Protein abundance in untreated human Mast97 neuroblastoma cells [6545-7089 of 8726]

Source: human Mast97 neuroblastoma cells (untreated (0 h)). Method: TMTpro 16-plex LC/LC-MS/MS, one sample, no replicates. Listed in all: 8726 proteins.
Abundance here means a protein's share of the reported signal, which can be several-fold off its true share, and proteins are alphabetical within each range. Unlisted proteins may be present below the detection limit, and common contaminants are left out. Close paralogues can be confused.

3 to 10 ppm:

| gene | description |
| --- | --- |
| ABCB4 | Phosphatidylcholine translocator ABCB4 |
| ACTR6 | Actin-related protein 6 |
| ACYP1 | Acylphosphatase-1 |
| ADAM15 | Disintegrin and metalloproteinase domain-containing protein 15 |
| ADAMTS9 | A disintegrin and metalloproteinase with thrombospondin motifs 9 |
| ADAP1 | Arf-GAP with dual PH domain-containing protein 1 |
| ADAT3 | Probable inactive tRNA-specific adenosine deaminase-like protein 3 |
| ADGRA3 | Adhesion G protein-coupled receptor A3 |
| ADISSP | Adipose-secreted signaling protein |
| AFG1L | AFG1-like ATPase |
| AKT1_105261996_144aa |  |
| ALG10B | Dol-P-Glc:Glc(2)Man(9)GlcNAc(2)-PP-Dol alpha-1,2-glucosyltransferase |
| ALPG | Alkaline phosphatase, germ cell type |
| AMBRA1 | Activating molecule in BECN1-regulated autophagy protein 1 |
| AMER3 | APC membrane recruitment protein 3 |
| AMN1 | Protein AMN1 homolog |
| ANGEL2 | Protein angel homolog 2 |
| ANKRD39 | Ankyrin repeat domain-containing protein 39 |
| ANKRD50 | Ankyrin repeat domain-containing protein 50 |
| ANO10 | Anoctamin-10 |
| AP1AR | AP-1 complex-associated regulatory protein |
| AP2S1 | AP-2 complex subunit sigma |
| APLF | Aprataxin and PNK-like factor |
| ARF6 | ADP-ribosylation factor 6 |
| ARG2 | Arginase-2, mitochondrial |
| ARHGEF28 | Rho guanine nucleotide exchange factor 28 |
| ARMC7 | Armadillo repeat-containing protein 7 |
| ASB3 | Ankyrin repeat and SOCS box protein 3 |
| ASTN2 | Astrotactin-2 |
| ASXL2 | Putative Polycomb group protein ASXL2 |
| ATAD5 | ATPase family AAA domain-containing protein 5 |
| ATCAY | Caytaxin |
| ATG101 | Autophagy-related protein 101 |
| ATG4B | Cysteine protease ATG4B |
| ATP10A | Phospholipid-transporting ATPase VA |
| ATP11B | Phospholipid-transporting ATPase IF |
| ATP5MC3 | ATP synthase F(0) complex subunit C3, mitochondrial |
| B3GAT3 | Galactosylgalactosylxylosylprotein 3-beta-glucuronosyltransferase 3 |
| B3KUU7 | cDNA FLJ40663 fis, clone THYMU2020289, highly similar to Dual specificity protein kinase CLK3 |
| B4DI95 | cDNA FLJ52955, moderately similar to Homo sapiens solute carrier family 25 (mitochondrial carrier |
| B4DJZ7 | cDNA FLJ54009, highly similar to Bardet-Biedl syndrome 1 protein |
| B4DNH3 | cDNA FLJ57404, highly similar to Prolyl 3-hydroxylase 3 |
| B4DPM5 | cDNA FLJ52960, highly similar to Homo sapiens selenocysteine lyase (SCLY), mRNA |
| B4DRQ6 | Eyes absent homolog |
| B4DYR8 | cDNA FLJ56473, highly similar to Zinc finger and BTB domain-containing protein 38 |
| B4E098 | Nucleolar protein 16 |
| B4E3G2 | DNA topoisomerase |
| B4E3L5 | cDNA FLJ54656, highly similar to Aryl hydrocarbon receptor nuclear translocator |
| B4GAT1 | Beta-1,4-glucuronyltransferase 1 |
| B7Z2F5 | cDNA FLJ55918, highly similar to Echinoderm microtubule-associated protein-like 2 |
| B7Z8W3 | cDNA FLJ53272, highly similar to Homo sapiens LIM domain 7 (LMO7), mRNA |
| BACE1 | Beta-secretase 1 |
| BAIAP2 | BAR/IMD domain-containing adapter protein 2 |
| BANP | Protein BANP |
| BAP1 | Ubiquitin carboxyl-terminal hydrolase BAP1 |
| BBS4 | BBSome complex member BBS4 |
| BBS7 | BBSome complex member BBS7 |
| BCAP29 | B-cell receptor-associated protein 29 |
| BCAT2 | Branched-chain-amino-acid aminotransferase, mitochondrial |
| BCKDK | Branched-chain alpha-ketoacid dehydrogenase kinase |
| BCL11A | BCL11 transcription factor A |
| BCS1L | Mitochondrial chaperone BCS1 |
| BEND4 | BEN domain-containing protein 4 |
| BEND7 | BEN domain-containing protein 7 |
| BTBD1 | BTB/POZ domain-containing protein 1 |
| BTBD9 | BTB/POZ domain-containing protein 9 |
| C16orf72_9186075_140aa |  |
| C19orf25 | UPF0449 protein C19orf25 |
| C19orf47 | Uncharacterized protein C19orf47 |
| C1orf52 | UPF0690 protein C1orf52 |
| C2CD3 | C2 domain-containing protein 3 |
| C2orf76 | UPF0538 protein C2orf76 |
| C3orf38 | Uncharacterized protein C3orf38 |
| C6orf89 | Bombesin receptor-activated protein C6orf89 |
| C9orf72 | Guanine nucleotide exchange factor C9orf72 |
| CADM1 | Cell adhesion molecule 1 |
| CALCOCO1 | Calcium-binding and coiled-coil domain-containing protein 1 |
| CAMK2A | Calcium/calmodulin-dependent protein kinase |
| CAMKMT | Calmodulin-lysine N-methyltransferase |
| CANT1 | Soluble calcium-activated nucleotidase 1 |
| CBY3 | Sperm annulus positionning complex subunit Chibby3 |
| CCDC14 | Coiled-coil domain-containing protein 14 |
| CCDC61 | Centrosomal protein CCDC61 |
| CCDC82 | Coiled-coil domain-containing protein 82 |
| CCDC92 | Coiled-coil domain-containing protein 92 |
| CCNT2 | Cyclin-T2 |
| CCNY | Cyclin-Y |
| CDCA5 | Sororin |
| CDK10 | Cyclin-dependent kinase 10 |
| CDK16 | Cyclin-dependent kinase 16 |
| CENPI | Centromere protein I |
| CENPQ | Centromere protein Q |
| CEP120 | Centrosomal protein of 120 kDa |
| CEP170B | Centrosomal protein of 170 kDa protein B |
| CEP20 | Centrosomal protein 20 |
| CEP63 | Centrosomal protein of 63 kDa |
| CHIC2 | Cysteine-rich hydrophobic domain-containing protein 2 |
| CHID1 | Chitinase domain-containing protein 1 |
| CLASRP | CLK4-associating serine/arginine rich protein |
| CLIP3 | CAP-Gly domain-containing linker protein 3 |
| CLMN | Calmin |
| CLSTN3 | Calsyntenin-3 |
| CLUAP1 | Clusterin-associated protein 1 |
| CNOT7 | CCR4-NOT transcription complex subunit 7 |
| CNTROB | Centrobin |
| COCH | Cochlin |
| COL18A1 | Collagen alpha-1(XVIII) chain |
| COLGALT2 | Procollagen galactosyltransferase 2 |
| COPS6 | COP9 signalosome complex subunit 6 |
| COQ3 | Ubiquinone biosynthesis O-methyltransferase, mitochondrial |
| COX16 | Cytochrome c oxidase assembly protein COX16 homolog, mitochondrial |
| CPVL | Probable serine carboxypeptidase CPVL |
| CRBN | Protein cereblon |
| CREB5 | Cyclic AMP-responsive element-binding protein 5 |
| CRIPT | Cysteine-rich PDZ-binding protein |
| CST3 | Cystatin-C |
| CTU2 | Cytoplasmic tRNA 2-thiolation protein 2 |
| CUEDC1 | CUE domain-containing protein 1 |
| CUL9 | Cullin-9 |
| CXXC4 | CXXC-type zinc finger protein 4 |
| CYB561 | Transmembrane ascorbate-dependent reductase CYB561 |
| DCAF16 | DDB1- and CUL4-associated factor 16 |
| DCAF6 | DDB1- and CUL4-associated factor 6 |
| DCBLD2 | Discoidin, CUB and LCCL domain-containing protein 2 |
| DCLK3 | Serine/threonine-protein kinase DCLK3 |
| DDI2 | Protein DDI1 homolog 2 |
| DDRGK1 | DDRGK domain-containing protein 1 |
| DEAF1 | Deformed epidermal autoregulatory factor 1 homolog |
| DENND2B | DENN domain-containing protein 2B |
| DGCR6L | Protein DGCR6L |
| DGKE | Diacylglycerol kinase epsilon |
| DGKZ | Diacylglycerol kinase zeta |
| DHX32 | Putative pre-mRNA-splicing factor ATP-dependent RNA helicase DHX32 |
| DIRAS1 | GTP-binding protein Di-Ras1 |
| DKFZp667F1810 | Uncharacterized protein DKFZp667F1810 |
| DLK1 | Protein delta homolog 1 |
| DNAJA4 | DnaJ homolog subfamily A member 4 |
| DNASE2 | Deoxyribonuclease-2-alpha |
| DNMBP | Dynamin-binding protein |
| DPF3 | Zinc finger protein DPF3 |
| DPP7 | Dipeptidyl peptidase 2 |
| DRAP1 | Dr1-associated corepressor |
| DTX1 | E3 ubiquitin-protein ligase DTX1 |
| DUS2 | tRNA-dihydrouridine(20) synthase [NAD(P)+]-like |
| DUSP12 | Dual specificity protein phosphatase 12 |
| DVL1 | Segment polarity protein dishevelled homolog DVL-1 |
| DYRK2 | Dual specificity tyrosine-phosphorylation-regulated kinase 2 |
| E2F5 | Transcription factor E2F5 |
| EBP | 3-beta-hydroxysteroid-Delta(8),Delta(7)-isomerase |
| ECI2 | Enoyl-CoA delta isomerase 2 |
| EHBP1L1 | EH domain-binding protein 1-like protein 1 |
| EML2 | Echinoderm microtubule-associated protein-like 2 |
| EPHA2 | Ephrin type-A receptor 2 |
| EPHA4 | Ephrin type-A receptor 4 |
| EPHB2 | Ephrin type-B receptor 2 |
| EPHX1 | Epoxide hydrolase 1 |
| ERMP1 | Endoplasmic reticulum metallopeptidase 1 |
| ETS1 | Protein C-ets-1 |
| EYA3 | Protein phosphatase EYA3 |
| FAM110A | Protein FAM110A |
| FAM117B | Protein FAM117B |
| FAM13A | Protein FAM13A |
| FAM177A1 | Protein FAM177A1 |
| FAM20B | Glycosaminoglycan xylosylkinase |
| FAM219A | Protein FAM219A |
| FARP2 | FERM, ARHGEF and pleckstrin domain-containing protein 2 |
| FBF1 | Fas-binding factor 1 |
| FBLN1 | Fibulin-1 |
| FBN1 | Fibrillin-1 |
| FBRS | Probable fibrosin-1 |
| FBRSL1 | Fibrosin-1-like protein |
| FBXL18 | F-box/LRR-repeat protein 18 |
| FBXO30 | F-box only protein 30 |
| FBXO42 | F-box only protein 42 |
| FBXW2 | F-box/WD repeat-containing protein 2 |
| FDX1 | Adrenodoxin, mitochondrial |
| FEM1B | Protein fem-1 homolog B |
| FGD1 | FYVE, RhoGEF and PH domain-containing protein 1 |
| FGD3 | FYVE, RhoGEF and PH domain-containing protein 3 |
| FHIP1B | FHF complex subunit HOOK-interacting protein 1B |
| FHIP2A | FHF complex subunit HOOK interacting protein 2A |
| FHIP2B | FHF complex subunit HOOK-interacting protein 2B |
| FHL3 | Four and a half LIM domains protein 3 |
| FIGN | Fidgetin |
| FIRRM | FIGNL1-interacting regulator of recombination and mitosis |
| FLJ10769 | NAD(P)HX dehydratase |
| FMN2 | Formin-2 |
| FNTA | Protein farnesyltransferase/geranylgeranyltransferase type-1 subunit alpha |
| GALNT16 | Polypeptide N-acetylgalactosaminyltransferase 16 |
| GALNT17 | Polypeptide N-acetylgalactosaminyltransferase 17 |
| GATD1 | Glutamine amidotransferase-like class 1 domain-containing protein 1 |
| GBP4 | Guanylate-binding protein 4 |
| GFRA2 | GDNF family receptor alpha-2 |
| GINS1 | DNA replication complex GINS protein PSF1 |
| GLMN | Glomulin |
| GMEB2 | Glucocorticoid modulatory element-binding protein 2 |
| GMIP | GEM-interacting protein |
| GNG10 | Guanine nucleotide-binding protein G(I)/G(S)/G(O) subunit gamma-10 |
| GNG4 | Guanine nucleotide-binding protein G(I)/G(S)/G(O) subunit gamma-4 |
| GNPTAB | N-acetylglucosamine-1-phosphotransferase subunits alpha/beta |
| GPRASP1 | G-protein coupled receptor-associated sorting protein 1 |
| GREB1L | GREB1-like protein |
| GULP1 | PTB domain-containing engulfment adapter protein 1 |
| H6PD | GDH/6PGL endoplasmic bifunctional protein |
| HDDC2 | 5'-deoxynucleotidase HDDC2 |
| HMGCL | Hydroxymethylglutaryl-CoA lyase, mitochondrial |
| HOXD8 | Homeobox protein Hox-D8 |
| HSBP1 | Heat shock factor-binding protein 1 |
| IFI44 | Interferon-induced protein 44 |
| IGFN1 | Immunoglobulin-like and fibronectin type III domain-containing protein 1 |
| ILRUN | Protein ILRUN |
| ING1 | Inhibitor of growth protein 1 |
| ING4 | Inhibitor of growth protein 4 |
| INO80C | INO80 complex subunit C |
| INTS12 | Integrator complex subunit 12 |
| INTU | Protein inturned |
| IPO13 | Importin-13 |
| IRX5 | Iroquois-class homeodomain protein IRX-5 |
| J3QRE1 | Nonsense-mediated mRNA decay factor SMG8 |
| JAK3 | Tyrosine-protein kinase JAK3 |
| JAKMIP2 | Janus kinase and microtubule-interacting protein 2 |
| JRKL | Jerky protein homolog-like |
| KANSL2 | KAT8 regulatory NSL complex subunit 2 |
| KBTBD2 | Kelch repeat and BTB domain-containing protein 2 |
| KBTBD7 | Kelch repeat and BTB domain-containing protein 7 |
| KCTD16 | BTB/POZ domain-containing protein KCTD16 |
| KIF18B | Kinesin-like protein KIF18B |
| KIF21B | Kinesin-like protein KIF21B |
| KIF26A | Kinesin-like protein KIF26A |
| KIF7 | Kinesin-like protein KIF7 |
| KIZ | Centrosomal protein kizuna |
| KLHDC10 | Kelch domain-containing protein 10 |
| KLHDC2 | Kelch domain-containing protein 2 |
| KLHDC4 | Kelch domain-containing protein 4 |
| L3HYPDH | Trans-3-hydroxy-L-proline dehydratase |
| LAMP2 | Lysosome-associated membrane glycoprotein 2 |
| LARP6 | La-related protein 6 |
| LIN28B | Protein lin-28 homolog B |
| LMO7 | LIM domain only protein 7 |
| LOC392742 | Similar to Piccolo protein (Aczonin) |
| LRCH1 | Leucine-rich repeat and calponin homology domain-containing protein 1 |
| LRFN3 | Leucine-rich repeat and fibronectin type-III domain-containing protein 3 |
| LRRC8B | Volume-regulated anion channel subunit LRRC8B |
| LRRN1 | Leucine-rich repeat neuronal protein 1 |
| LYRM2 | LYR motif-containing protein 2 |
| MACROD1 | ADP-ribose glycohydrolase MACROD1 |
| MAEA | E3 ubiquitin-protein transferase MAEA |
| MANEA | Glycoprotein endo-alpha-1,2-mannosidase |
| MAP3K1 | Mitogen-activated protein kinase kinase kinase 1 |
| MAP4K3 | Mitogen-activated protein kinase kinase kinase kinase 3 |
| MAPK10 | Mitogen-activated protein kinase 10 |
| MASTL | Serine/threonine-protein kinase greatwall |
| MBD4 | Methyl-CpG-binding domain protein 4 |
| MBNL3 | Muscleblind-like protein 3 |
| MDM1 | Nuclear protein MDM1 |
| MED13L | Mediator of RNA polymerase II transcription subunit 13-like |
| MED27 | Mediator of RNA polymerase II transcription subunit 27 |
| MEF2A | Myocyte-specific enhancer factor 2A |
| MELK | Maternal embryonic leucine zipper kinase |
| MEMO1 | Protein MEMO1 |
| MIB2 | E3 ubiquitin-protein ligase MIB2 |
| MICU2 | Calcium uptake protein 2, mitochondrial |
| MIF4GD_73266275_144aa |  |
| MLLT6 | Protein AF-17 |
| MLXIP | MLX-interacting protein |
| MMGT1 | ER membrane protein complex subunit 5 |
| MMP15 | Matrix metalloproteinase-15 |
| MTBP | Mdm2-binding protein |
| MTERF4 | Transcription termination factor 4, mitochondrial |
| MTHFS | 5-formyltetrahydrofolate cyclo-ligase |
| MTMR10 | Myotubularin-related protein 10 |
| MTMR8 | Phosphatidylinositol-3,5-bisphosphate 3-phosphatase MTMR8 |
| MYO18B | Unconventional myosin-XVIIIb |
| MYRIP | Rab effector MyRIP |
| MYZAP | Myocardial zonula adherens protein |
| MZT2B | Mitotic-spindle organizing protein 2B |
| NAALAD2 | N-acetylated-alpha-linked acidic dipeptidase 2 |
| NAGA | Alpha-N-acetylgalactosaminidase |
| NAP1L3 | Nucleosome assembly protein 1-like 3 |
| NARS2 | Asparaginyl-tRNA synthetase |
| NAV3 | Neuron navigator 3 |
| NAXD | ATP-dependent (S)-NAD(P)H-hydrate dehydratase |
| NBEAL2 | Neurobeachin-like protein 2 |
| NCAN | Neurocan core protein |
| NCOA1 | Nuclear receptor coactivator 1 |
| NELL2 | Protein kinase C-binding protein NELL2 |
| NEMP1 | Nuclear envelope integral membrane protein 1 |
| NFATC4 | Nuclear factor of activated T-cells, cytoplasmic 4 |
| NGRN | Neugrin |
| NHERF2 | Na(+)/H(+) exchange regulatory cofactor NHE-RF2 |
| NHS | Actin remodeling regulator NHS |
| NOTCH3 | Neurogenic locus notch homolog protein 3 |
| NPC2 | NPC intracellular cholesterol transporter 2 |
| NPM2 | Nucleoplasmin-2 |
| NPTXR | Neuronal pentraxin receptor |
| NPW | Neuropeptide W |
| NPY | Pro-neuropeptide Y |
| NR2F6 | Nuclear receptor subfamily 2 group F member 6 |
| NRXN1 | Neurexin-1 |
| NSL1 | Kinetochore-associated protein NSL1 homolog |
| NT5C1A | Cytosolic 5'-nucleotidase 1A |
| NT5C3B | 7-methylguanosine phosphate-specific 5'-nucleotidase |
| NUP42 | Nucleoporin NUP42 |
| NXN | Nucleoredoxin |
| NXT1 | NTF2-related export protein 1 |
| NXT2 | NTF2-related export protein 2 |
| OAS3 | 2'-5'-oligoadenylate synthase 3 |
| OSGEPL1 | tRNA N6-adenosine threonylcarbamoyltransferase, mitochondrial |
| OTULIN | Ubiquitin thioesterase otulin |
| OTULINL | Inactive ubiquitin thioesterase OTULINL |
| OXSM | 3-oxoacyl-[acyl-carrier-protein] synthase, mitochondrial |
| PAAT | ATPase PAAT |
| PANK2 | Pantothenate kinase 2, mitochondrial |
| PANK3 | Pantothenate kinase 3 |
| PARL | Presenilin-associated rhomboid-like protein, mitochondrial |
| PARP16 | Protein mono-ADP-ribosyltransferase PARP16 |
| PARP4 | Protein mono-ADP-ribosyltransferase PARP4 |
| PBX2 | Pre-B-cell leukemia transcription factor 2 |
| PCDH17 | Protocadherin-17 |
| PCDHA11 | Protocadherin alpha-11 |
| PCDHAC2 | Protocadherin alpha-C2 |
| PCDHB14 | Protocadherin beta-14 |
| PCDHGB2 | Protocadherin gamma-B2 |
| PCLO | Protein piccolo |
| PCNX3 | Pecanex-like protein 3 |
| PDCD2L | Programmed cell death protein 2-like |
| PDE3A | cGMP-inhibited 3',5'-cyclic phosphodiesterase 3A |
| PDP2 | [Pyruvate dehydrogenase [acetyl-transferring]]-phosphatase 2, mitochondrial |
| PDRG1 | p53 and DNA damage-regulated protein 1 |
| PDZD2 | PDZ domain-containing protein 2 |
| PEDS1 | Plasmanylethanolamine desaturase 1 |
| PHACTR3 | Phosphatase and actin regulator 3 |
| PHF12 | PHD finger protein 12 |
| PHLDA3 | Pleckstrin homology-like domain family A member 3 |
| PHLPP1 | PH domain leucine-rich repeat-containing protein phosphatase 1 |
| PHYHIP | Phytanoyl-CoA hydroxylase-interacting protein |
| PI4KB | Phosphatidylinositol 4-kinase beta |
| PIANP | PILR alpha-associated neural protein |
| PIP4P2 | Type 2 phosphatidylinositol 4,5-bisphosphate 4-phosphatase |
| PKD2 | Polycystin-2 |
| PLCD1 | 1-phosphatidylinositol 4,5-bisphosphate phosphodiesterase delta-1 |
| PLEKHG2 | Pleckstrin homology domain-containing family G member 2 |
| PNMA1 | Paraneoplastic antigen Ma1 |
| PNPLA2 | Patatin-like phospholipase domain-containing protein 2 |
| POLG2 | DNA polymerase subunit gamma-2 |
| POLL | DNA polymerase lambda |
| POMT2 | Protein O-mannosyl-transferase 2 |
| POP4 | Ribonuclease P protein subunit p29 |
| PPP1R13L | RelA-associated inhibitor |
| PPP1R35 | Protein phosphatase 1 regulatory subunit 35 |
| PPP1R3F | Protein phosphatase 1 regulatory subunit 3F |
| PPP2R3A | Serine/threonine-protein phosphatase 2A regulatory subunit B'' subunit alpha |
| PPP6R2 | Serine/threonine-protein phosphatase 6 regulatory subunit 2 |
| PRKAB1 | 5'-AMP-activated protein kinase subunit beta-1 |
| PRKCB | Protein kinase C beta type |
| PRKRIP1 | PRKR-interacting protein 1 |
| PRNP | Major prion protein |
| PSRC1 | Proline/serine-rich coiled-coil protein 1 |
| PTTG1 | Securin |
| Q5ISC7 | Predicted NUP98/PRRX2 fusion protein |
| Q6ZNQ5 | DNA helicase |
| R3HDM2 | R3H domain-containing protein 2 |
| RAB25 | Ras-related protein Rab-25 |
| RAB27A | Ras-related protein Rab-27A |
| RAB28 | Ras-related protein Rab-28 |
| RAD1 | Cell cycle checkpoint protein RAD1 |
| RAD17 | Cell cycle checkpoint protein RAD17 |
| RADIL | Ras-associating and dilute domain-containing protein |
| RALGPS2 | Ras-specific guanine nucleotide-releasing factor RalGPS2 |
| RAP1GAP2 | Rap1 GTPase-activating protein 2 |
| RASA4B | Ras GTPase-activating protein 4B |
| RASAL3 | RAS protein activator like-3 |
| RBFA | Putative ribosome-binding factor A, mitochondrial |
| RBL2 | Retinoblastoma-like protein 2 |
| RECQL5 | ATP-dependent DNA helicase Q5 |
| REPIN1 | DNA-binding protein REPIN1 |
| RETREG3 | Reticulophagy regulator 3 |
| RGS12 | Regulator of G-protein signaling 12 |
| RGS7 | Regulator of G-protein signaling 7 |
| RIMS4 | Regulating synaptic membrane exocytosis protein 4 |
| RMC1 | Regulator of MON1-CCZ1 complex |
| RMND1 | Required for meiotic nuclear division protein 1 homolog |
| RMND5A | E3 ubiquitin-protein transferase RMND5A |
| RNASEH2C | Ribonuclease H2 subunit C |
| RNF130 | E3 ubiquitin-protein ligase RNF130 |
| RNF31 | E3 ubiquitin-protein ligase RNF31 |
| RPL36 | Large ribosomal subunit protein eL36 |
| RPS6KA4 | Ribosomal protein S6 kinase alpha-4 |
| RSAD1 | Radical S-adenosyl methionine domain-containing protein 1, mitochondrial |
| RSL24D1 | Probable ribosome biogenesis protein RLP24 |
| RTL5 | Retrotransposon Gag-like protein 5 |
| SBK1 | Serine/threonine-protein kinase SBK1 |
| SCAMP4 | Secretory carrier-associated membrane protein 4 |
| SCAMP5_75287980_89aa |  |
| SCN3A | Sodium channel protein type 3 subunit alpha |
| SCRN3 | SCRN3 protein |
| SDC1 | Syndecan-1 |
| SDC2 | Syndecan-2 |
| SEC31B | Protein transport protein Sec31B |
| SECISBP2 | Selenocysteine insertion sequence-binding protein 2 |
| SELENON | Selenoprotein N |
| SENP2 | Sentrin-specific protease 2 |
| SENP7 | Sentrin-specific protease 7 |
| SETBP1 | SET-binding protein |
| SETD9 | SET domain-containing protein 9 |
| SFMBT2 | Scm-like with four MBT domains protein 2 |
| SGF29 | SAGA-associated factor 29 |
| SGPP2 | Sphingosine-1-phosphate phosphatase 2 |
| SGSM1 | Small G protein signaling modulator 1 |
| SH3BP5L | SH3 domain-binding protein 5-like |
| SIK2 | Serine/threonine-protein kinase SIK2 |
| SIRT5 | NAD-dependent protein deacylase sirtuin-5, mitochondrial |
| SIRT6 | NAD-dependent protein deacylase sirtuin-6 |
| SLC16A7 | Monocarboxylate transporter 2 |
| SLC17A5 | Solute carrier family 17 (Anion/sugar transporter), member 5, isoform CRA_a |
| SLC19A1 | Reduced folate transporter |
| SLC25A14 | Brain mitochondrial carrier protein 1 |
| SLC25A23 | Mitochondrial adenyl nucleotide antiporter SLC25A23 |
| SLC25A33 | Solute carrier family 25 member 33 |
| SLC25A44 | Solute carrier family 25 member 44 |
| SLC25A46 | Mitochondrial outer membrane protein SLC25A46 |
| SLC26A11 | Sodium-independent sulfate anion transporter |
| SLC29A3 | Equilibrative nucleoside transporter 3 |
| SLC30A1 | Proton-coupled zinc antiporter SLC30A1 |
| SLC38A2 | Sodium-coupled neutral amino acid symporter 2 |
| SLC38A5 | Sodium-coupled neutral amino acid transporter 5 |
| SLC44A1 | Choline transporter-like protein 1 |
| SLC66A2 | Solute carrier family 66 member 2 |
| SLC8A1 | Sodium/calcium exchanger 1 |
| SLF1 | SMC5-SMC6 complex localization factor protein 1 |
| SLIT3 | Slit homolog 3 protein |
| SLX4IP | Protein SLX4IP |
| SMAD3 | Mothers against decapentaplegic homolog 3 |
| SMTN | Smoothelin |
| SNRK | SNF-related serine/threonine-protein kinase |
| SNTA1 | Alpha-1-syntrophin |
| SOBP | Sine oculis-binding protein homolog |
| SP2 | Transcription factor Sp2 |
| SPG21 | Maspardin |
| SPIN2B | Spindlin-2B |
| SPNS1 | Protein spinster homolog 1 |
| SPTBN5 | Spectrin beta chain, non-erythrocytic 5 |
| SREBF2 | Sterol regulatory element-binding protein 2 |
| SRGAP2 | SLIT-ROBO Rho GTPase-activating protein 2 |
| SSBP3 | Single-stranded DNA-binding protein 3 |
| ST6GAL1 | Beta-galactoside alpha-2,6-sialyltransferase 1 |
| STAM2 | Signal transducing adapter molecule 2 |
| STARD4 | StAR-related lipid transfer protein 4 |
| STRA6 | Receptor for retinol uptake STRA6 |
| STXBP5L | Syntaxin-binding protein 5-like |
| SUCO | SUN domain-containing ossification factor |
| SUPT20H | Transcription factor SPT20 homolog |
| SYT11 | Synaptotagmin-11 |
| SYVN1 | E3 ubiquitin-protein ligase synoviolin |
| TAB1 | TGF-beta-activated kinase 1 and MAP3K7-binding protein 1 |
| TAC3 | Tachykinin-3 |
| TACC1 | Transforming acidic coiled-coil-containing protein 1 |
| TADA2A | Transcriptional adapter 2-alpha |
| TAF11 | Transcription initiation factor TFIID subunit 11 |
| TAF2 | Transcription initiation factor TFIID subunit 2 |
| TBXAS1 | Thromboxane-A synthase |
| TCTN2 | Tectonic-2 |
| TENT2 | Poly(A) RNA polymerase GLD2 |
| TES | Testin |
| TET2 | Methylcytosine dioxygenase TET2 |
| TGS1 | Trimethylguanosine synthase |
| THAP1 | THAP domain-containing protein 1 |
| THAP11 | THAP domain-containing protein 11 |
| THBS1 | Thrombospondin-1 |
| TIMP3 | Metalloproteinase inhibitor 3 |
| TINF2 | TERF1-interacting nuclear factor 2 |
| TM9SF1 | Transmembrane 9 superfamily member 1 |
| TMEM11 | Transmembrane protein 11, mitochondrial |
| TMEM131L | Transmembrane protein 131-like |
| TMEM192 | Transmembrane protein 192 |
| TMEM205 | Transmembrane protein 205 |
| TMEM209 | Transmembrane protein 209 |
| TMEM263 | Transmembrane protein 263 |
| TMEM9 | Proton-transporting V-type ATPase complex assembly regulator TMEM9 |
| TMUB2 | Transmembrane and ubiquitin-like domain-containing protein 2 |
| TNFRSF10B | Tumor necrosis factor receptor superfamily member 10B |
| TNKS | Poly [ADP-ribose] polymerase tankyrase-1 |
| TNKS2 | Poly [ADP-ribose] polymerase tankyrase-2 |
| TRABD | TraB domain-containing protein |
| TRMT13 | tRNA:m(4)X modification enzyme TRM13 homolog |
| TSNAXIP1 | Translin-associated factor X-interacting protein 1 |
| TSTD2 | Thiosulfate sulfurtransferase/rhodanese-like domain-containing protein 2 |
| TTC8 | Tetratricopeptide repeat protein 8 |
| TTI2 | TELO2-interacting protein 2 |
| TUFT1 | Tuftelin |
| TXNRD2 | Thioredoxin reductase 2, mitochondrial |
| UACA | Uveal autoantigen with coiled-coil domains and ankyrin repeats |
| UBE2J1 | Ubiquitin-conjugating enzyme E2 J1 |
| UBN2 | Ubinuclein-2 |
| uc003wfo.3 | Homo sapiens zinc finger protein 282 (ZNF282), mRNA. |
| UEVLD | Ubiquitin-conjugating enzyme E2 variant 3 |
| ULK1 | Serine/threonine-protein kinase ULK1 |
| UMAD1 | UBAP1-MVB12-associated (UMA)-domain containing protein 1 |
| URGCP | Up-regulator of cell proliferation |
| USPL1 | SUMO-specific isopeptidase USPL1 |
| UTY | Histone demethylase UTY |
| VASN | Vasorin |
| VPS37D | Vacuolar protein sorting-associated protein 37D |
| VPS41 | Vacuolar protein sorting-associated protein 41 homolog |
| WASHC3 | WASH complex subunit 3 |
| WDFY1 | WD repeat and FYVE domain-containing protein 1 |
| WDR24 | GATOR2 complex protein WDR24 |
| WDR45 | WD repeat domain phosphoinositide-interacting protein 4 |
| WDR6 | tRNA (34-2'-O)-methyltransferase regulator WDR6 |
| WDR76 | WD repeat-containing protein 76 |
| WDR83 | WD repeat domain-containing protein 83 |
| WHR1 | Winged helix repair factor 1 |
| XRCC3 | DNA repair protein XRCC3 |
| YRDC | Threonylcarbamoyl-AMP synthase |
| ZBED1 | E3 SUMO-protein ligase ZBED1 |
| ZBED4 | Zinc finger BED domain-containing protein 4 |
| ZBTB17 | Zinc finger and BTB domain-containing protein 17 |
| ZBTB47 | Zinc finger and BTB domain-containing protein 47 |
| ZBTB8OS | Protein archease |
| ZCCHC7 | Zinc finger CCHC domain-containing protein 7 |
| ZDBF2 | DBF4-type zinc finger-containing protein 2 |
| ZEB2 | Zinc finger E-box-binding homeobox 2 |
| ZFYVE9 | Zinc finger FYVE domain-containing protein 9 |
| ZHX3 | Zinc fingers and homeoboxes protein 3 |
| ZKSCAN3 | Zinc finger protein with KRAB and SCAN domains 3 |
| ZMYM1 | Zinc finger MYM-type protein 1 |
| ZNF143 | Zinc finger protein 143 |
| ZNF185 | Zinc finger protein 185 |
| ZNF251 | Zinc finger protein 251 |
| ZNF277 | Zinc finger protein 277 |
| ZNF358 | Zinc finger protein 358 |
| ZNF362 | Zinc finger protein 362 |
| ZNF384 | Zinc finger protein 384 |
| ZNF397 | Zinc finger protein 397 |
| ZNF410 | Zinc finger protein 410 |
| ZNF503 | Zinc finger protein 503 |
| ZNF608 | Zinc finger protein 608 |
| ZNF649 | Zinc finger protein 649 |
| ZNF667 | Zinc finger protein 667 |
| ZNF77 | Zinc finger protein 77 |
| ZNF800 | Zinc finger protein 800 |
| ZNF853 | Zinc finger protein 853 |
| ZNF888 | Zinc finger protein 888 |
| ZSCAN25 | Zinc finger and SCAN domain-containing protein 25 |
| ZSWIM3 | Zinc finger SWIM domain-containing protein 3 |